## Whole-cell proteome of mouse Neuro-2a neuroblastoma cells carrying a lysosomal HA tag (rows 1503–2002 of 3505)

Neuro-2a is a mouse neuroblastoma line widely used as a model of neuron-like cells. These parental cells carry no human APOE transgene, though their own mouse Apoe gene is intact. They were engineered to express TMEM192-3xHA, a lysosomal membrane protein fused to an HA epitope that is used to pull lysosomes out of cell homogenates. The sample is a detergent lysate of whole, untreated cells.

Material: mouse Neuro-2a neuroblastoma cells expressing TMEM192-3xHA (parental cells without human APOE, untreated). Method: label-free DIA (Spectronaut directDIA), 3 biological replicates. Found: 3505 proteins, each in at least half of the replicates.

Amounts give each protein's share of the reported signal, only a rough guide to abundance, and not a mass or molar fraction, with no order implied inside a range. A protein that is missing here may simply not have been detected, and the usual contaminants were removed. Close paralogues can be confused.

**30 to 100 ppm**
Alanyl-tRNA editing protein Aarsd1 (Aarsd1); 3-ketoacyl-CoA thiolase, mitochondrial (Acaa2); Alpha-adducin (Add1); Adenosine kinase (Adk); Mitochondrial inner membrane m-AAA protease component AFG3L1 (Afg3l1); Protein ELYS (Ahctf1); Putative adenosylhomocysteinase 3 (Ahcyl2); Activator of 90 kDa heat shock protein ATPase homolog 2 (Ahsa2); Apoptosis-inducing factor 1, mitochondrial (Aifm1); AH receptor-interacting protein (Aip); Alpha-1,3/1,6-mannosyltransferase ALG2 (Alg2); AP-2 complex subunit mu (Ap2m1).
Amyloid-beta precursor protein (App); ADP-ribosylation factor 4 (Arf4); Arfaptin-1 (Arfip1); Actin-related protein 2/3 complex subunit 5-like protein (Arpc5l); Argininosuccinate lyase (Asl); Atlastin-2 (Atl2); V-type proton ATPase subunit C 1 (Atp6v1c1); Ataxin-10 (Atxn10); Lipid droplet-regulating VLDL assembly factor AUP1 (Aup1); Advillin (Avil); Beta-2-microglobulin (B2m); B-cell receptor-associated protein 29 (Bcap29).
Pre-mRNA-splicing factor SPF27 (Bcas2); 2-oxoisovalerate dehydrogenase subunit alpha, mitochondrial (Bckdha); BolA-like protein 1 (Bola1); Bromodomain-containing protein 2 (Brd2); Bromodomain-containing protein 4 (Brd4); Chromobox protein homolog 8 (Cbx8); Coiled-coil domain-containing protein 6 (Ccdc6); Coiled-coil domain-containing protein 86 (Ccdc86); CDK5 regulatory subunit-associated protein 2 (Cdk5rap2); Craniofacial development protein 1 (Cfdp1); CGG triplet repeat-binding protein 1 (Cggbp1); Mitochondrial intermembrane space import and assembly protein 40 (Chchd4).
Charged multivesicular body protein 6 (Chmp6); Protein CMSS1 (Cmss1); Cytosolic non-specific dipeptidase (Cndp2); Collagen alpha-2(IV) chain (Col4a2); Coatomer subunit epsilon (Cope); COP9 signalosome complex subunit 7a (Cops7a); COP9 signalosome complex subunit 8 (Cops8); Cyclic AMP-responsive element-binding protein 1 (Creb1); Casein kinase II subunit alpha' (Csnk2a2); Cystathionine gamma-lyase (Cth); Beta-catenin-like protein 1 (Ctnnbl1); CTP synthase 1 (Ctps1).
Lysosomal protective protein (Ctsa); Cathepsin Z (Ctsz); Spliceosome-associated protein CWC15 homolog (Cwc15); Acyl-CoA-binding protein (Dbi); Protein DDI1 homolog 2 (Ddi2); DDRGK domain-containing protein 1 (Ddrgk1); Probable ATP-dependent RNA helicase DDX47 (Ddx47); 2,4-dienoyl-CoA reductase [(3E)-enoyl-CoA-producing], mitochondrial (Decr1); Density-regulated protein (Denr); Dehydrogenase/reductase SDR family member 1 (Dhrs1); Dehydrogenase/reductase SDR family member 7B (Dhrs7b); DnaJ homolog subfamily B member 1 (Dnajb1).
DnaJ homolog subfamily B member 6 (Dnajb6); Deoxyhypusine hydroxylase (Dohh); Protein dpy-30 homolog (Dpy30); Cytoplasmic dynein 1 light intermediate chain 2 (Dync1li2); EF-hand domain-containing protein D2 (Efhd2); Translation initiation factor eIF2B subunit beta (Eif2b2); Translation initiation factor eIF2B subunit epsilon (Eif2b5); Eukaryotic translation initiation factor 4 gamma 3 (Eif4g3); ELAV-like protein 3 (Elavl3); Elongin-A (Eloa); ER membrane protein complex subunit 1 (Emc1); Protein enabled homolog (Enah).
Gamma-enolase (Eno2); Transcription and mRNA export factor ENY2 (Eny2); Endoplasmic reticulum-Golgi intermediate compartment protein 1 (Ergic1); Erlin-1 (Erlin1); ESF1 homolog (Esf1); Persulfide dioxygenase ETHE1, mitochondrial (Ethe1); Exosome complex component RRP40 (Exosc3); Exosome complex exonuclease RRP42 (Exosc7); Acyl-CoA 6-desaturase (Fads2); Constitutive coactivator of PPAR-gamma-like protein 1 (FAM120A); Protein FAM162A (Fam162a); Protein FAM3C (Fam3c).
Protein FAM98B (Fam98b); Fibulin-1 (Fbln1); GTPase-activating protein and VPS9 domain-containing protein 1 (Gapvd1); Transcriptional repressor p66-beta (Gatad2b); Ganglioside-induced differentiation-associated protein 1-like 1 (Gdap1l1); Ribosome-releasing factor 2, mitochondrial (Gfm2); Cytokine-like nuclear factor N-PAC (Glyr1); Guanine nucleotide-binding protein G(i) subunit alpha-2 (Gnai2); Guanine nucleotide-binding protein G(i) subunit alpha-3 (Gnai3); Golgin subfamily A member 5 (Golga5); Glutamate-rich WD repeat-containing protein 1 (Grwd1); General transcription factor IIE subunit 2 (Gtf2e2).
H-2 class I histocompatibility antigen, L-D alpha chain (H2-L/H2-D1); Lymphocyte-specific helicase (Hells); E3 ubiquitin-protein ligase HERC2 (Herc2); Protein HGH1 homolog (Hgh1); Hepatocyte growth factor-regulated tyrosine kinase substrate (Hgs); Protein HID1 (Hid1); Signal peptide peptidase (Hm13); Porphobilinogen deaminase (Hmbs); Hydroxymethylglutaryl-CoA lyase, mitochondrial (Hmgcl); Heterogeneous nuclear ribonucleoprotein H2 (Hnrnph2); Hypoxanthine-guanine phosphoribosyltransferase (Hprt1); Insulin-like growth factor-binding protein 4 (Igfbp4).
Scaffold protein ILK (Ilk); Importin-4 (Ipo4); Interferon regulatory factor 2-binding protein 1 (Irf2bp1); Insulin receptor substrate 2 (Irs2); Immunoglobulin superfamily containing leucine-rich repeat protein 2 (Islr2); IST1 homolog (Ist1); Inosine triphosphate pyrophosphatase (Itpa); Isovaleryl-CoA dehydrogenase, mitochondrial (Ivd); Protein IWS1 homolog (Iws1); Jupiter microtubule associated homolog 2 (Jpt2); Lysine-specific histone demethylase 1A (Kdm1a); Kinesin heavy chain isoform 5C (Kif5c).
LEM domain-containing protein 2 (Lemd2); Legumain (Lgmn); DNA ligase 3 (Lig3); Protein lin-7 homolog C (Lin7c); Leucyl-cystinyl aminopeptidase (Lnpep); Melanoma-associated antigen D1 (Maged1); Protein mago nashi homolog (Magoh); Microtubule-associated protein 2 (Map2); Microtubule-associated protein 6 (Map6); Methionine adenosyltransferase 2 subunit beta (Mat2b); Acyl-coenzyme A thioesterase MBLAC2 (Mblac2); Methylcrotonoyl-CoA carboxylase beta chain, mitochondrial (Mccc2).
MICOS complex subunit Mic10 (Micos10); Protein MIX23 (Mix23); Methylmalonyl-CoA mutase, mitochondrial (Mmut); Mortality factor 4-like protein 2 (Morf4l2); Large ribosomal subunit protein uL11m (Mrpl11); Large ribosomal subunit protein uL24m (Mrpl24); Large ribosomal subunit protein mL38 (Mrpl38); Large ribosomal subunit protein mL41 (Mrpl41); Large ribosomal subunit protein uL29m (Mrpl47); Large ribosomal subunit protein mL66 (Mrps18a); Small ribosomal subunit protein mS40 (Mrps18b); Small ribosomal subunit protein mS25 (Mrps25).
Small ribosomal subunit protein mS26 (Mrps26); Metastasis-associated protein MTA3 (Mta3); Myotrophin (Mtpn); N-alpha-acetyltransferase 10 (Naa10); N-alpha-acetyltransferase 25, NatB auxiliary subunit (Naa25); N-alpha-acetyltransferase 50 (Naa50); NAC-alpha domain-containing protein 1 (Nacad); N-acetylneuraminate-9-phosphate synthase (Nans); ATP-dependent (S)-NAD(P)H-hydrate dehydratase (Naxd); Nuclear cap-binding protein subunit 2 (Ncbp2); NADH dehydrogenase [ubiquinone] 1 alpha subcomplex subunit 12 (Ndufa12); NADH dehydrogenase [ubiquinone] 1 beta subcomplex subunit 4 (Ndufb4).
NADH dehydrogenase [ubiquinone] 1 beta subcomplex subunit 9 (Ndufb9); NADH dehydrogenase [ubiquinone] iron-sulfur protein 8, mitochondrial (Ndufs8); Adaptin ear-binding coat-associated protein 1 (Necap1); Neurolysin, mitochondrial (Nln); Glycylpeptide N-tetradecanoyltransferase 2 (Nmt2); Nucleolar protein 10 (Nol10); Nucleolar protein 6 (Nol6); Ribosome biogenesis protein NOP53 (Nop53); Ribosome biogenesis protein NSA2 homolog (Nsa2); NudC domain-containing protein 3 (Nudcd3); Nuclear pore complex protein Nup107 (Nup107); Nuclear pore complex protein Nup133 (Nup133).
Nucleoporin Nup43 (Nup43); Nuclear pore complex protein Nup50 (Nup50); Nuclear pore glycoprotein p62 (Nup62); Nuclear pore complex protein Nup88 (Nup88); 2-oxoglutarate and iron-dependent oxygenase domain-containing protein 3 (Ogfod3); UDP-N-acetylglucosamine--peptide N-acetylglucosaminyltransferase 110 kDa subunit (Ogt); Protein OS-9 (Os9); Mitochondrial inner membrane protein OXA1L (Oxa1l); RNA polymerase II-associated factor 1 homolog (Paf1); Platelet-activating factor acetylhydrolase IB subunit alpha1 (Pafah1b3); Poly(A)-specific ribonuclease PARN (Parn); Protein polybromo-1 (Pbrm1).
Propionyl-CoA carboxylase alpha chain, mitochondrial (Pcca); PEST proteolytic signal-containing nuclear protein (Pcnp); Peroxisomal membrane protein PEX14 (Pex14); ATP-dependent 6-phosphofructokinase, platelet type (Pfkp); Phosphoglucomutase-1 (Pgm1); Peptidase inhibitor 16 (Pi16); Phosphatidylinositol-binding clathrin assembly protein (Picalm); GPI-anchor transamidase component PIGS (Pigs); PIH1 domain-containing protein 1 (Pih1d1); Pirin (Pir); Pyridoxal phosphate homeostasis protein (Plpbp); DNA polymerase beta (Polb).
DNA-directed RNA polymerases I and III subunit RPAC1 (Polr1c); Peptidyl-prolyl cis-trans isomerase-like 1 (Ppil1); Protein phosphatase 1A (Ppm1a); Protein phosphatase 1G (Ppm1g); Protein phosphatase 1 regulatory subunit 7 (Ppp1r7); Calcineurin subunit B type 1 (Ppp3r1); PRA1 family protein 2 (Praf2); Major prion protein (Prnp); U4/U6 small nuclear ribonucleoprotein Prp4 (Prpf4); Proteasome subunit beta type-3 (Psmb3); 26S proteasome non-ATPase regulatory subunit 12 (Psmd12); 26S proteasome non-ATPase regulatory subunit 14 (Psmd14).
26S proteasome non-ATPase regulatory subunit 8 (Psmd8); Proteasome activator complex subunit 3 (Psme3); Small ribosomal subunit protein mS39 (Ptcd3); Partner of Y14 and mago (Pym1); Uncharacterized protein C11orf98 homolog (Q9D937); Dihydropteridine reductase (Qdpr); Ras-related protein Rab-10 (Rab10); Ras-related protein Rab-1B (Rab1b); Ras-related protein Rab-3A (Rab3a); Rap1 GTPase-GDP dissociation stimulator 1 (Rap1gds1); Probable RNA-binding protein 19 (Rbm19); Pre-mRNA-splicing factor RBM22 (Rbm22).
Retinol dehydrogenase 11 (Rdh11); Proto-oncogene tyrosine-protein kinase receptor Ret (Ret); E3 ubiquitin-protein ligase RING2 (Rnf2); mRNA cap guanine-N(7) methyltransferase (Rnmt); Replication protein A 70 kDa DNA-binding subunit (Rpa1); Regulation of nuclear pre-mRNA domain-containing protein 1B (Rprd1b); Ras suppressor protein 1 (Rsu1); RWD domain-containing protein 1 (Rwdd1); Phosphatidylinositol-3-phosphatase SAC1 (Sacm1l); SUMO-activating enzyme subunit 1 (Sae1); Store-operated calcium entry-associated regulatory factor (Saraf); Secretory carrier-associated membrane protein 1 (Scamp1).
Neuroendocrine protein 7B2 (Scg5); Protein SDA1 homolog (Sdad1); Protein SEC13 homolog (Sec13); Splicing factor 3B subunit 5 (Sf3b5); Neutral amino acid transporter A (Slc1a4); Mitochondrial adenyl nucleotide antiporter SLC25A24 (Slc25a24); Solute carrier family 38 member 10 (Slc38a10); Zinc transporter SLC39A7 (Slc39a7); Signal recognition particle 14 kDa protein (Srp14); Signal recognition particle 9 kDa protein (Srp9); Translocon-associated protein subunit gamma (Ssr3); Signal transducing adapter molecule 1 (Stam).
Dolichyl-diphosphooligosaccharide--protein glycosyltransferase subunit STT3B (Stt3b); E3 ubiquitin-protein ligase CHIP (Stub1); Syntaxin-7 (Stx7); Transcription elongation factor SPT4-A (Supt4h1a/Supt4h1b); Synapsin-2 (Syn2); Translational activator of cytochrome c oxidase 1 (Taco1); Threonine--tRNA ligase, mitochondrial (Tars2); TBC1 domain family member 15 (Tbc1d15); Very-long-chain enoyl-CoA reductase (Tecr); Calcineurin B homologous protein 3 (Tesc); Protein THEM6 (Them6); THUMP domain-containing protein 1 (Thumpd1).
Cytotoxic granule associated RNA binding protein TIA1 (Tia1); Mitochondrial import inner membrane translocase subunit Tim8 B (Timm8b); Tight junction protein 1 (Tjp1); Transmembrane 9 superfamily member 2 (Tm9sf2); Transmembrane 9 superfamily member 3 (Tm9sf3); Translation machinery-associated protein 16 (Tma16); Voltage-gated monoatomic cation channel TMEM109 (Tmem109); Transmembrane protein 214 (Tmem214); Transmembrane protein 43 (Tmem43); Mitochondrial import receptor subunit TOM40 homolog (Tomm40); Torsin-1A-interacting protein 1 (Tor1aip1); Tetratricopeptide repeat protein 1 (Ttc1).
Protein tweety homolog 3 (Ttyh3); Tubulin gamma-1 chain (Tubg1); Alpha-taxilin (Txlna); Thioredoxin domain-containing protein 17 (Txndc17); NEDD8-activating enzyme E1 catalytic subunit (Uba3); Ubiquitin-like protein 5 (Ubl5); E3 ubiquitin-protein ligase UHRF2 (Uhrf2); Vesicle transport protein USE1 (Use1); Ubiquitin carboxyl-terminal hydrolase 10 (Usp10); U3 small nucleolar RNA-associated protein 15 homolog (Utp15); Small subunit processome component 20 homolog (Utp20); Something about silencing protein 10 (Utp3).
Vacuolar protein sorting-associated protein 26A (Vps26a); Vacuolar protein sorting-associated protein 29 (Vps29); Actin nucleation-promoting factor WASL (Wasl); Ribosome biogenesis protein WDR12 (Wdr12); WD repeat-containing protein 18 (Wdr18); Protein Wiz (Wiz); Pre-mRNA-splicing factor SYF1 (Xab2); Tyrosine--tRNA ligase, mitochondrial (Yars2); Zinc finger CCCH domain-containing protein 15 (Zc3h15); Zinc finger CCCH-type antiviral protein 1 (Zc3hav1); Zinc finger protein 593 (Znf593); Zinc finger protein ZPR1 (Zpr1).

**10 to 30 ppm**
3-ketoacyl-CoA thiolase A, peroxisomal (Acaa1a); Fatty acid CoA ligase Acsl3 (Acsl3); Acireductone dioxygenase (Adi1); 2-aminoethanethiol dioxygenase (Ado); ADP-ribosylhydrolase ARH1 (Adprh); ATPase family gene 2 protein homolog A (Afg2a); 1-acyl-sn-glycerol-3-phosphate acyltransferase delta (Agpat4); Aflatoxin B1 aldehyde reductase member 2 (Akr7a2); Dolichyl-phosphate beta-glucosyltransferase (Alg5); AP-3 complex subunit sigma-1 (Ap3s1); Armadillo repeat-containing protein 10 (Armc10); cAMP-regulated phosphoprotein 19 (Arpp19); Aspartyl/asparaginyl beta-hydroxylase (Asph).
Ankyrin repeat, SAM and basic leucine zipper domain-containing protein 1 (Asz1); Apoptosis regulator BAX (Bax); BRI3-binding protein (Bri3bp); Ribosome biogenesis protein BRX1 homolog (Brix1); Protein BRICK1 (Brk1); Adenylyl cyclase-associated protein 1 (Cap1); Calpain-2 catalytic subunit (Capn2); Caspase-3 (Casp3); Cyclin-dependent kinase 9 (Cdk9); Cofilin-2 (Cfl2); Charged multivesicular body protein 4b (Chmp4b); Cytoskeleton-associated protein 2 (Ckap2); Putative lipid scramblase CLPTM1 (Clptm1).
ATP-dependent clpX-like chaperone, mitochondrial (Clpx); Clustered mitochondria protein homolog (Cluh); N-acylneuraminate cytidylyltransferase (Cmas); Calponin-2 (Cnn2); Protein canopy homolog 3 (Cnpy3); Protein canopy homolog 4 (Cnpy4); Coilin (Coil); COP9 signalosome complex subunit 5 (Cops5); Cytochrome c oxidase subunit 7A2-like, mitochondrial (Cox7a2l); Carboxypeptidase D (Cpd); Cleavage and polyadenylation specificity factor subunit 2 (Cpsf2); Casein kinase I isoform delta (Csnk1d); Disabled homolog 2-interacting protein (Dab2ip).
DDB1- and CUL4-associated factor 13 (Dcaf13); dCTP pyrophosphatase 1 (Dctpp1); ATP-dependent RNA helicase DDX19A (Ddx19a); Probable ATP-dependent RNA helicase DDX20 (Ddx20); ATP-dependent RNA helicase DDX51 (Ddx51); Probable ATP-dependent RNA helicase DDX52 (Ddx52); Dehydrogenase/reductase SDR family member 4 (Dhrs4); Dehydrogenase/reductase SDR family member 7 (Dhrs7); ATP-dependent DNA/RNA helicase DHX36 (Dhx36); Zinc finger protein ubi-d4 (Dpf2); Dihydropyrimidinase-related protein 5 (Dpysl5); Dystonin (Dst); tRNA-dihydrouridine(47) synthase [NAD(P)(+)]-like (Dus3l).
Proteasome adapter and scaffold protein ECM29 (Ecpas); Eukaryotic translation elongation factor 1 epsilon-1 (Eef1e1); Histone-lysine N-methyltransferase EHMT2 (Ehmt2); Translation initiation factor eIF2B subunit delta (Eif2b4); Eukaryotic initiation factor 4A-II (Eif4a2); Eukaryotic translation initiation factor 4E-binding protein 1 (Eif4ebp1); Endoplasmic reticulum membrane protein complex subunit 7 (Emc7); Erlin-2 (Erlin2); Extended synaptotagmin-2 (Esyt2); Electron transfer flavoprotein-ubiquinone oxidoreductase, mitochondrial (Etfdh); Exosome complex component CSL4 (Exosc1); Exosome complex component RRP46 (Exosc5); Four and a half LIM domains protein 3 (Fhl3).
Mitochondrial fission 1 protein (Fis1); FERM domain-containing protein 4A (Frmd4a); Large ribosomal subunit protein mL64 (Gadd45gip1); Lysosomal acid glucosylceramidase (Gba1); GDP-L-fucose synthase (Gfus); GRB10-interacting GYF protein 2 (Gigyf2); Glia maturation factor beta (Gmfb); Guanine nucleotide-binding protein G(I)/G(S)/G(O) subunit gamma-5 (Gng5); Glycerol-3-phosphate dehydrogenase, mitochondrial (Gpd2); Phospholipid hydroperoxide glutathione peroxidase GPX4 (Gpx4); Glutathione S-transferase Mu 1 (Gstm1); General transcription factor IIF subunit 1 (Gtf2f1); GTP-binding protein 1 (Gtpbp1).
Guanylate kinase (Guk1); Non-histone chromosomal protein HMG-14 (Hmgn1); Hyaluronan mediated motility receptor (Hmmr); U3 small nucleolar ribonucleoprotein protein IMP3 (Imp3); U3 small nucleolar ribonucleoprotein protein IMP4 (Imp4); Inositol monophosphatase 1 (Impa1); Kinesin light chain 1 (Klc1); Importin subunit alpha-3 (Kpna4); Laminin subunit gamma-1 (Lamc1); Ragulator complex protein LAMTOR1 (Lamtor1); Ragulator complex protein LAMTOR4 (Lamtor4); Lipoyl synthase, mitochondrial (Lias); Leucine-rich repeat-containing protein 40 (Lrrc40).
Protein LSM12 (Lsm12); Mitogen-activated protein kinase 3 (Mapk3); Methyl-CpG-binding domain protein 3 (Mbd3); Protein MEMO1 (Memo1); Mesoderm-specific transcript protein (Mest); Microfibrillar-associated protein 1A (Mfap1a/Mfap1b); U3 small nucleolar ribonucleoprotein protein MPP10 (Mphosph10); Large ribosomal subunit protein uL14m (Mrpl14); Large ribosomal subunit protein bL17m (Mrpl17); Large ribosomal subunit protein mL40 (Mrpl40); Large ribosomal subunit protein mL43 (Mrpl43); Large ribosomal subunit protein mL45 (Mrpl45); Large ribosomal subunit protein mL50 (Mrpl50).
Small ribosomal subunit protein uS17m (Mrps17); Small ribosomal subunit protein uS2m (Mrps2); Small ribosomal subunit protein bS21m (Mrps21); Small ribosomal subunit protein mS35 (Mrps35); Small ribosomal subunit protein uS7m (Mrps7); DNA mismatch repair protein Msh6 (Msh6); RNA-binding protein Musashi homolog 1 (Msi1); Unconventional myosin-XVIIIa (Myo18a); Unconventional myosin-Va (Myo5a); Myelin transcription factor 1 (Myt1); Nicotinamide phosphoribosyltransferase (Nampt); Nuclear cap-binding protein subunit 1 (Ncbp1); NADH dehydrogenase [ubiquinone] 1 alpha subcomplex subunit 5 (Ndufa5).
NADH dehydrogenase [ubiquinone] 1 alpha subcomplex subunit 6 (Ndufa6); NADH dehydrogenase [ubiquinone] 1 alpha subcomplex subunit 9, mitochondrial (Ndufa9); NADH dehydrogenase [ubiquinone] 1 beta subcomplex subunit 7 (Ndufb7); NADH dehydrogenase [ubiquinone] 1 subunit C2 (Ndufc2); NADH dehydrogenase [ubiquinone] iron-sulfur protein 2, mitochondrial (Ndufs2); Neurofilament heavy polypeptide (Nefh); Nuclear factor 1 C-type (Nfic); Cysteine desulfurase (Nfs1); NACHT, LRR and PYD domains-containing protein 4C (Nlrp4c); H/ACA ribonucleoprotein complex subunit 3 (Nop10); Nuclear pore complex protein Nup155 (Nup155); NTF2-related export protein 2 (Nxt2/Nxt1); Oxysterol-binding protein-related protein 8 (Osbpl8).
Serine/threonine-protein kinase OSR1 (Oxsr1); Platelet-activating factor acetylhydrolase IB subunit alpha2 (Pafah1b2); Polyadenylate-binding protein-interacting protein 1 (Paip1); PAX3- and PAX7-binding protein 1 (Paxbp1); Procollagen C-endopeptidase enhancer 1 (Pcolce); Paired mesoderm homeobox protein 2A (Phox2a); 14 kDa phosphohistidine phosphatase (Phpt1); Procollagen-lysine,2-oxoglutarate 5-dioxygenase 2 (Plod2); Phosphomannomutase 2 (Pmm2); DNA-directed RNA polymerase I subunit RPA1 (Polr1a); Peptidyl-prolyl cis-trans isomerase H (Ppih); Serine/threonine-protein phosphatase 2A 55 kDa regulatory subunit B alpha isoform (Ppp2r2a); Guanine nucleotide-exchange factor SEC12 (Preb).
5'-AMP-activated protein kinase catalytic subunit alpha-1 (Prkaa1); cAMP-dependent protein kinase type II-beta regulatory subunit (Prkar2b); Tyrosine-protein phosphatase non-receptor type 11 (Ptpn11); Pumilio homolog 2 (Pum2); Transcriptional regulator protein Pur-beta (Purb); Pseudouridylate synthase 1 homolog (Pus1); Pyrroline-5-carboxylate reductase 1, mitochondrial (Pycr1); Glycogen phosphorylase, liver form (Pygl); UPF0688 protein C1orf174 homolog (Q80WR5); Ras-related protein Rab-5B (Rab5b); RNA-binding protein 27 (Rbm27); RNA-binding protein 42 (Rbm42); RNA-binding motif, single-stranded-interacting protein 1 (Rbms1).
E3 ubiquitin-protein ligase RBX1 (Rbx1); Reticulocalbin-3 (Rcn3); Replication factor C subunit 3 (Rfc3); Mitochondrial Rho GTPase 1 (Rhot1); Replication protein A 14 kDa subunit (Rpa3); Large ribosomal subunit protein uL30-like 1 (Rpl7l1); Ribosomal protein S6 kinase alpha-3 (Rps6ka3); Ribonucleoside-diphosphate reductase large subunit (Rrm1); SEC23-interacting protein (Sec23ip); Selenide, water dikinase 1 (Sephs1); Solute carrier family 12 member 2 (Slc12a2); Monocarboxylate transporter 4 (Slc16a3); Ribosome biogenesis protein SLX9 homolog (Slx9).
Mothers against decapentaplegic homolog 2 (Smad2); Spermine synthase (Sms); Sorting nexin-12 (Snx12); C-Jun-amino-terminal kinase-interacting protein 4 (Spag9); Translocon-associated protein subunit delta (Ssr4); Spermatid perinuclear RNA-binding protein (Strbp); ATP-dependent RNA helicase SUPV3L1, mitochondrial (Supv3l1); Surfeit locus protein 1 (Surf1); Symplekin (Sympk); Nesprin-2 (Syne2); Synaptogyrin-3 (Syngr3); Tubulin-specific chaperone D (Tbcd); Transducin beta-like protein 2 (Tbl2).
THO complex subunit 1 (Thoc1); Thymocyte nuclear protein 1 (Thyn1); Nucleolysin TIAR (Tial1); Tropomodulin-2 (Tmod2); Tropomodulin-3 (Tmod3); Thioredoxin-related transmembrane protein 2 (Tmx2); 182 kDa tankyrase-1-binding protein (Tnks1bp1); TOX high mobility group box family member 4 (Tox4); E3 ubiquitin-protein ligase TRIP12 (Trip12); Multifunctional methyltransferase subunit TRM112-like protein (Trmt112); Tetraspanin-13 (Tspan13); Pre-rRNA-processing protein TSR1 homolog (Tsr1); Thioredoxin, mitochondrial (Txn2).
Thioredoxin domain-containing protein 5 (Txndc5); Thioredoxin domain-containing protein 9 (Txndc9); Ubiquitin-conjugating enzyme E2 C (Ube2c); Ubiquitin-conjugating enzyme E2 D2 (Ube2d2); Ubiquitin-conjugating enzyme E2 G2 (Ube2g2); Ubiquitin carboxyl-terminal hydrolase 9X (Usp9x); U3 small nucleolar RNA-associated protein 14 homolog A (Utp14a); U3 small nucleolar RNA-associated protein 6 homolog (Utp6); Vacuolar protein sorting-associated protein 4B (Vps4b); Vacuolar protein sorting-associated protein VTA1 homolog (Vta1); WD repeat-containing protein 3 (Wdr3); WD repeat-containing protein 5 (Wdr5); WD repeat-containing protein 74 (Wdr74).
Methylosome protein WDR77 (Wdr77); Transcriptional repressor protein YY1 (Yy1); Zinc finger E-box-binding homeobox 1 (Zeb1); Zinc finger protein 48 (Znf48).